== PIP5K (Phosphatidylinositol 4-phosphate 5-kinase) in Plasmodium falciparum ==

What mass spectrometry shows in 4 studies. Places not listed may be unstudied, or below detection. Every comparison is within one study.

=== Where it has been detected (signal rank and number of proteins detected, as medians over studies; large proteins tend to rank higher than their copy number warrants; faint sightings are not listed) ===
• gametocytes: #1400 of 4300 (1 study)
• cultured cells: #1500 of 3800 (2 studies, 1100 to 1800)
• asexual blood stage (Plasmodium falciparum with Homo sapiens): #1800 of 5900 (1 study)

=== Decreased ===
• GD1 knockout vs wild type, day 5 [Plasmodium falciparum gametocytes in cultured human red blood cells]: 1.5× (n=5)

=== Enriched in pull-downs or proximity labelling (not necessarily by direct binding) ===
• PhIL1-BirA-GFP with biotin vs wild-type 3D7 with biotin [streptavidin pull-downs from Plasmodium falciparum PfPhIL1-BirA-GFP blood-stage parasites vs streptavidin pull-downs from Plasmodium falciparum 3D7 blood-stage parasites]: 2.3× (n=2)